# ZEAMMB73_Zm00001d036442 Peptidyl-prolyl cis-trans isomerase, Zea mays

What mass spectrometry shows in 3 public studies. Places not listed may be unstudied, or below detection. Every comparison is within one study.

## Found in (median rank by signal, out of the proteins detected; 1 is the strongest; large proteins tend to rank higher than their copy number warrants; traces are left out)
- root (Zea mays with Herbaspirillum seropedicae)	#320 of 1000 (1 study)
- leaf	#600 of 1700 (1 study)
- root	#1100 of 2200 (1 study)

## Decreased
- water stress vs well-watered, in leaves of drought-sensitive popcorn inbred line L61 (Zea mays var. everta): 1.7× (n=3)